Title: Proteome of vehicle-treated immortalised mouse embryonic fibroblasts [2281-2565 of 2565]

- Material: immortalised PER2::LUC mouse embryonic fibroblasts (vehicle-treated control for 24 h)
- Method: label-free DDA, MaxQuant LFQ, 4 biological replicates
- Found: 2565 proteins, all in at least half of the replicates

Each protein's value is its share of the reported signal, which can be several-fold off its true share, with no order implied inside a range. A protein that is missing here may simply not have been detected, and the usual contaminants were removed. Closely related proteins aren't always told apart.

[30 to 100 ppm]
Acox1 (Peroxisomal acyl-coenzyme A oxidase 1); Akap8l (A-kinase anchor protein 8-like); Clpx (ATP-dependent clpX-like chaperone, mitochondrial); Ddi2 (Protein DDI1 homolog 2); Ddx56 (Probable ATP-dependent RNA helicase DDX56); Fyttd1 (UAP56-interacting factor); Ldb3 (LIM domain-binding protein 3); Lsp1 (Lymphocyte-specific protein 1); Nherf1 (Na(+)/H(+) exchange regulatory cofactor NHE-RF1); Ogfr (Opioid growth factor receptor); Pip4p1 (Type 1 phosphatidylinositol 4,5-bisphosphate 4-phosphatase); Plxna1 (Plexin-A1); Polr1c (DNA-directed RNA polymerases I and III subunit RPAC1); Ppm1f (Protein phosphatase 1F); Prkci (Protein kinase C iota type); Rabep1 (Rab GTPase-binding effector protein 1); Sec24d (SEC24 homolog D, COPII coat complex component); Setd7 (Histone-lysine N-methyltransferase SETD7); Slc39a7 (Zinc transporter SLC39A7); Soat1 (Sterol O-acyltransferase 1).
Srp14 (Signal recognition particle 14 kDa protein); Wdr45b (WD repeat domain phosphoinositide-interacting protein 3); Zc3h14 (Zinc finger CCCH domain-containing protein 14); Zc3hav1 (Zinc finger CCCH-type antiviral protein 1).

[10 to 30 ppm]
Abcb7 (Iron-sulfur clusters transporter ABCB7, mitochondrial); Ada (Adenosine deaminase); Adamtsl4 (ADAMTS-like protein 4); Afg3l1 (Mitochondrial inner membrane m-AAA protease component AFG3L1); Ahcyl2 (Putative adenosylhomocysteinase 3); Ampd2 (AMP deaminase 2); Ap1g1 (AP-1 complex subunit gamma-1); Apip (Methylthioribulose-1-phosphate dehydratase); Apobec3 (DNA dC->dU-editing enzyme APOBEC-3); Ascc3 (Activating signal cointegrator 1 complex subunit 3); Aspscr1 (Tether containing UBX domain for GLUT4); Ate1 (Arginyl-tRNA--protein transferase 1); Atxn7l3b (Ataxin-7-like protein 3B); Auh (Methylglutaconyl-CoA hydratase, mitochondrial); Bag2 (BAG family molecular chaperone regulator 2); Birc6 (Dual E2 ubiquitin-conjugating enzyme/E3 ubiquitin-protein ligase BIRC6); Blmh (Bleomycin hydrolase); Brcc3 (Lys-63-specific deubiquitinase BRCC36); Btaf1 (B-TFIID TATA-box binding protein associated factor 1); Carhsp1 (Calcium-regulated heat stable protein 1); Ccdc12 (Coiled-coil domain-containing protein 12); Ccdc43 (Coiled-coil domain-containing protein 43); Ccnt1 (Cyclin-T1); Cdc42bpb (Serine/threonine-protein kinase MRCK beta).
Cdh11 (Cadherin-11); Chmp2b (Charged multivesicular body protein 2b); Ciao1 (Probable cytosolic iron-sulfur protein assembly protein CIAO1); Cmtm4 (CKLF-like MARVEL transmembrane domain-containing protein 4); Col4a1 (Collagen alpha-1(IV) chain); Col6a3 (Collagen, type VI, alpha 3); Commd10 (COMM domain-containing protein 10); Cryz (Quinone oxidoreductase); Ctcf (Transcriptional repressor CTCF); Ctps2 (CTP synthase 2); Cwc22 (Pre-mRNA-splicing factor CWC22 homolog); Cyth3 (Cytohesin-3); Dad1 (Dolichyl-diphosphooligosaccharide--protein glycosyltransferase subunit DAD1); Dcakd (Dephospho-CoA kinase domain-containing protein); Ddah2 (Putative hydrolase DDAH2); Ddx51 (ATP-dependent RNA helicase DDX51); Dhx37 (RNA helicase); Dnajc11 (DnaJ homolog subfamily C member 11); Dnajc7 (DnaJ homolog subfamily C member 7); Dnajc9 (DnaJ homolog subfamily C member 9); Dusp3 (Dual specificity protein phosphatase 3); Dynlt3 (Dynein light chain Tctex-type 3); Echdc2 (Enoyl-CoA hydratase domain-containing protein 2, mitochondrial); Efnb2 (Ephrin-B2).
Elovl5 (Very long chain fatty acid elongase 5); Emc4 (ER membrane protein complex subunit 4); Erap1 (Endoplasmic reticulum aminopeptidase 1); Eri1 (3'-5' exoribonuclease 1); Esf1 (ESF1 homolog); Fam114a2 (Protein FAM114A2); Fbxo30 (F-box only protein 30); Fcf1 (rRNA-processing protein FCF1 homolog); Fgd3 (FYVE, RhoGEF and PH domain-containing protein 3); Fhip2a (FHF complex subunit HOOK interacting protein 2A); Fkbp7 (Peptidyl-prolyl cis-trans isomerase FKBP7); Foxp1 (Forkhead box protein P1); Fzd2 (Frizzled-2); Gatad2a (Transcriptional repressor p66 alpha); Gclc (Glutamate--cysteine ligase catalytic subunit); Gga1 (ADP-ribosylation factor-binding protein GGA1); Gigyf2 (GRB10-interacting GYF protein 2); Gnpda1/Gnpda2 (Glucosamine-6-phosphate deaminase 1); Golga2 (Golgin subfamily A member 2); Gps1 (COP9 signalosome complex subunit 1); Gpx4 (Phospholipid hydroperoxide glutathione peroxidase GPX4); Gypc (Glycophorin-C); Gys1 (Glycogen [starch] synthase, muscle); H2-L (H-2 class I histocompatibility antigen, L-D alpha chain).
H2ax/H2ac21 (Histone H2AX); Hacd3 (Very-long-chain (3R)-3-hydroxyacyl-CoA dehydratase 3); Hadh (Hydroxyacyl-coenzyme A dehydrogenase, mitochondrial); Hint2 (Adenosine 5'-monophosphoramidase HINT2); Hmox1 (Heme oxygenase 1); Hmox2 (Heme oxygenase 2); Hsdl1 (Inactive hydroxysteroid dehydrogenase-like protein 1); Ilvbl (2-hydroxyacyl-CoA lyase 2); Ipo9 (Importin-9); Iscu (Iron-sulfur cluster assembly enzyme ISCU); Itm2b (Integral membrane protein 2B); Kifbp (KIF-binding protein); Kifc1 (Kinesin-like protein KIFC1); Lactb2 (Endoribonuclease LACTB2); Lmf2 (Lipase maturation factor 2); Lrrc40 (Leucine-rich repeat-containing protein 40); Lrrc8c (Volume-regulated anion channel subunit LRRC8C); Lrrfip2 (Leucine-rich repeat flightless-interacting protein 2); Lsm4 (U6 snRNA-associated Sm-like protein LSm4); Lyar (Cell growth-regulating nucleolar protein); Lztfl1 (Leucine zipper transcription factor-like protein 1); Map2k3 (Dual specificity mitogen-activated protein kinase kinase 3); Mapk14 (Mitogen-activated protein kinase 14); Marchf5 (E3 ubiquitin-protein ligase MARCHF5).
Mcat (Malonyl-CoA-acyl carrier protein transacylase, mitochondrial); Mettl3 (N(6)-adenosine-methyltransferase catalytic subunit METTL3); Mid1 (E3 ubiquitin-protein ligase Midline-1); Mogs (Mannosyl-oligosaccharide glucosidase); Mrc2 (C-type mannose receptor 2); Mrpl1 (Large ribosomal subunit protein uL1m); Mrpl12 (Large ribosomal subunit protein bL12m); Mrpl13 (Large ribosomal subunit protein uL13m); Mrpl19 (Large ribosomal subunit protein bL19m); Mrpl21 (Large ribosomal subunit protein bL21m); Mrpl4 (Large ribosomal subunit protein uL4m); Mrpl40 (Large ribosomal subunit protein mL40); Mrps11 (Small ribosomal subunit protein uS11m); Mrps30 (Large ribosomal subunit protein mL65); Mrps33 (Small ribosomal subunit protein mS33); Mrto4 (mRNA turnover protein 4 homolog); Mtx1 (Metaxin-1); Myo18a (Unconventional myosin-XVIIIa); Naa25 (N-alpha-acetyltransferase 25, NatB auxiliary subunit); Naa35 (N-alpha-acetyltransferase 35, NatC auxiliary subunit); Nadk2 (NAD kinase 2, mitochondrial); Ncbp2 (Nuclear cap-binding protein subunit 2); Nceh1 (Neutral cholesterol ester hydrolase 1); Ndufaf5 (Arginine-hydroxylase NDUFAF5, mitochondrial).
Ndufb3 (NADH dehydrogenase [ubiquinone] 1 beta subcomplex subunit 3); Nfkb1 (Nuclear factor NF-kappa-B p105 subunit); Noc2l (Nucleolar complex protein 2 homolog); Nol10 (Nucleolar protein 10); Nr3c1 (Glucocorticoid receptor); Nrdc (Nardilysin); Nt5dc3 (5'-nucleotidase domain-containing protein 3); Nudt9 (ADP-ribose pyrophosphatase, mitochondrial); Nup107 (Nuclear pore complex protein Nup107); Nup54 (Nuclear pore complex protein Nup54); Ola1 (Obg-like ATPase 1); Opa1 (Dynamin-like GTPase OPA1, mitochondrial); Os9 (Protein OS-9); Osbpl8 (Oxysterol-binding protein-related protein 8); Osbpl9 (Oxysterol-binding protein-related protein 9); Otulin (Ubiquitin thioesterase otulin); Paip1 (Polyadenylate-binding protein-interacting protein 1); Pak1ip1 (p21-activated protein kinase-interacting protein 1); Papss2 (Bifunctional 3'-phosphoadenosine 5'-phosphosulfate synthase 2); Parn (Poly(A)-specific ribonuclease PARN); Patl1 (Protein PAT1 homolog 1); Pcbp4 (Poly(rC)-binding protein 4); Pdhx (Pyruvate dehydrogenase protein X component, mitochondrial); Pea15 (Astrocytic phosphoprotein PEA-15).
Phldb1 (Pleckstrin homology-like domain family B member 1); Pik3c2a (Phosphatidylinositol 4-phosphate 3-kinase C2 domain-containing subunit alpha); Pkn1 (Serine/threonine-protein kinase N1); Pofut1 (GDP-fucose protein O-fucosyltransferase 1); Pofut2 (GDP-fucose protein O-fucosyltransferase 2); Poglut2 (Protein O-glucosyltransferase 2); Pogz (Pogo transposable element with ZNF domain); Polr2d (DNA-directed RNA polymerase II subunit RPB4); Pop1 (Processing of 1, ribonuclease P/MRP family, (S. cerevisiae)); Ppie (Peptidyl-prolyl cis-trans isomerase E); Ppif (Peptidyl-prolyl cis-trans isomerase F, mitochondrial); Ppp1r10 (Serine/threonine-protein phosphatase 1 regulatory subunit 10); Ppp2cb (Serine/threonine-protein phosphatase 2A catalytic subunit beta isoform); Ppp3ca (Protein phosphatase 3 catalytic subunit alpha); Ppwd1 (Peptidylprolyl isomerase domain and WD repeat-containing protein 1); Preb (Guanine nucleotide-exchange factor SEC12); Prkcd (Protein kinase C delta type); Prkra (Interferon-inducible double-stranded RNA-dependent protein kinase activator A); Prps1 (Ribose-phosphate pyrophosphokinase 1); Prune1 (Exopolyphosphatase PRUNE1); Psmg1 (Proteasome assembly chaperone 1); Pus1 (Pseudouridylate synthase 1 homolog); Q91V76 (Ester hydrolase C11orf54 homolog); Q9D7E4 (UPF0449 protein C19orf25 homolog).
Qdpr (Dihydropteridine reductase); Rab10 (Ras-related protein Rab-10); Rab23 (Ras-related protein Rab-23); Rab5a (Ras-related protein Rab-5A); Rab8a/Rab8b (Ras-related protein Rab-8A); Rap2b (Ras-related protein Rap-2b); Rasa1 (Ras GTPase-activating protein 1); Rb1cc1 (RB1-inducible coiled-coil protein 1); Rbm42 (RNA-binding protein 42); Rbpj (Recombining binding protein suppressor of hairless); Rcl1 (RNA 3'-terminal phosphate cyclase-like protein); Rdh11 (Retinol dehydrogenase 11); Reps1 (RalBP1-associated Eps domain-containing protein 1); Rer1 (Protein RER1); Rexo4 (RNA exonuclease 4); Rhot1 (Mitochondrial Rho GTPase 1); Ric8a (Chaperone Ric-8A); Rnaseh2b (Ribonuclease H2 subunit B); Rnf2/Ring1 (E3 ubiquitin-protein ligase RING2); Rock1 (Rho-associated protein kinase 1); Rrad (GTP-binding protein RAD); Rraga/Rragb (Ras-related GTP-binding protein A); Rrp15 (RRP15-like protein); Runx1 (Runt-related transcription factor 1).
Sash1 (SAM and SH3 domain-containing protein 1); Sec62 (Translocation protein SEC62); Sgpp1 (Sphingosine-1-phosphate phosphatase 1); Sh3pxd2a (SH3 and PX domain-containing protein 2A); Sin3a (Paired amphipathic helix protein Sin3a); Slc12a4 (Solute carrier family 12 member 4); Slc30a7 (Zinc transporter 7); Slc44a2 (Choline transporter-like protein 2); Smyd5 (Protein-lysine N-trimethyltransferase SMYD5); Snrnp27 (U4/U6.U5 small nuclear ribonucleoprotein 27 kDa protein); Snx27 (Sorting nexin-27); Sorbs1 (Sorbin and SH3 domain-containing protein 1); Spats2 (Spermatogenesis-associated serine-rich protein 2); Spg21 (Maspardin); Stam (Signal transducing adapter molecule 1); Stat3 (Signal transducer and activator of transcription 3); Stau1 (Double-stranded RNA-binding protein Staufen homolog 1); Steap3 (Metalloreductase STEAP3); Ston1 (Stonin-1); Stxbp3 (Syntaxin-binding protein 3); Supt4h1b/Supt4h1a (Transcription elongation factor SPT4-B); Svil (Supervillin); Taf9 (Transcription initiation factor TFIID subunit 9); Tapbp (Tapasin).
Tm9sf4 (Transmembrane 9 superfamily member 4); Tmem126a (Transmembrane protein 126A); Tmem165 (Putative divalent cation/proton antiporter TMEM165); Tor1aip1 (Torsin-1A-interacting protein 1); Tpd52l2 (Tumor protein D54); Trim16 (Tripartite motif-containing protein 16); Trip12 (E3 ubiquitin-protein ligase TRIP12); Trmt61a (tRNA (adenine(58)-N(1))-methyltransferase catalytic subunit TRMT61A); Ube2z (Ubiquitin-conjugating enzyme E2 Z); Ubr2 (E3 ubiquitin-protein ligase UBR2); Ubr5 (E3 ubiquitin-protein ligase UBR5); Ubxn4 (UBX domain-containing protein 4); Uqcc2 (Ubiquinol-cytochrome c reductase complex assembly factor 2); Vps45 (Vacuolar protein sorting-associated protein 45); Vps4b (Vacuolar protein sorting-associated protein 4B); Vps52 (Vacuolar protein sorting-associated protein 52 homolog); Vrk1 (Serine/threonine-protein kinase VRK1); Vti1b (Vesicle transport through interaction with t-SNAREs homolog 1B); Vwa8 (von Willebrand factor A domain-containing protein 8); Washc3 (WASH complex subunit 3); Wasl (Actin nucleation-promoting factor WASL); Wdr6 (tRNA (34-2'-O)-methyltransferase regulator WDR6); Wiz (Protein Wiz); Wnk1 (Serine/threonine-protein kinase WNK1).
Wwox (WW domain-containing oxidoreductase); Xrcc1 (DNA repair protein XRCC1); Ylpm1 (YLP motif-containing protein 1); Yme1l1 (ATP-dependent zinc metalloprotease YME1L1); Zbtb8os (Protein archease); Zc3h11a (Zinc finger CCCH domain-containing protein 11A); Zcchc8 (Zinc finger CCHC domain-containing protein 8); Zfp36l2 (mRNA decay activator protein ZFP36L2).

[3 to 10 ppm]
Atp6v1d (V-type proton ATPase subunit D); Cdc16 (Cell division cycle protein 16 homolog); Isg20l2 (Interferon-stimulated 20 kDa exonuclease-like 2); Kif3b (Kinesin-like protein KIF3B); Mfsd10 (Major facilitator superfamily domain-containing protein 10); Nit2 (Omega-amidase NIT2); Npc1 (NPC intracellular cholesterol transporter 1); Rsl24d1 (Probable ribosome biogenesis protein RLP24); Strip1 (Striatin-interacting protein 1); Syne3 (Nesprin-3); Tpx2 (Targeting protein for Xklp2); Utp11 (Probable U3 small nucleolar RNA-associated protein 11); Ythdc1 (YTH domain-containing protein 1).